# Drosophila melanogaster Dmel\CG17127, Uncharacterized protein, isoform A

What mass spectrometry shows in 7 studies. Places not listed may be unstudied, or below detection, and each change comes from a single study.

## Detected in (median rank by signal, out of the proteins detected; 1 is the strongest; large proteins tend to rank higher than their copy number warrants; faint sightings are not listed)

* head — no. 900 of 4600 (2 studies, 360 to 1400)
* prepupa — no. 1700 of 6900 (1 study)
* larva — no. 1900 of 5100 (2 studies, 1400 to 2300)
* flight muscle — no. 1300 of 2200 (1 study)

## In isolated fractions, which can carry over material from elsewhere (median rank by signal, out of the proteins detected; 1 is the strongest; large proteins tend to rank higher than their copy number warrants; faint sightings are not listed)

* brain, mitochondria — no. 520 of 2000 (1 study)

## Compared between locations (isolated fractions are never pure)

* jump muscle vs flight muscle [Drosophila melanogaster]: 1.5-fold lower (n=2)